## Neurospora crassa NCU09878, DUF3844 domain-containing protein

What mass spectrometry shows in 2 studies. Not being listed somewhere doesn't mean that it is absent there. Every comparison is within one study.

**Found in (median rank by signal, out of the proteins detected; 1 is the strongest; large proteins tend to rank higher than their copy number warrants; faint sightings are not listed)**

cultured cells: no. 1900 of 3600 (1 study)
mycelium: no. 2100 of 3600 (1 study)
conidia: no. 2100 of 3600 (1 study)